**putative influenza virus ns1a-binding protein (V5GGE1), Ixodes ricinus**

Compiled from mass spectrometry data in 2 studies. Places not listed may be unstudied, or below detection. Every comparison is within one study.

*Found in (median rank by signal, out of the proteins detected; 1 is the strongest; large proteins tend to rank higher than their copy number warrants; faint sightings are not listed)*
• midgut  #360 of 930 (2 studies, 260 to 470)

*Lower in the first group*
• 1 day of feeding vs unfed [midgut of adult female Ixodes ricinus ticks]: 6.2-fold (n=3)
• 5 days of feeding vs unfed [midgut of adult female Ixodes ricinus ticks]: 4.3-fold (n=3)
• 11 days after detachment vs unfed [midgut of adult female Ixodes ricinus ticks]: 4-fold (n=3)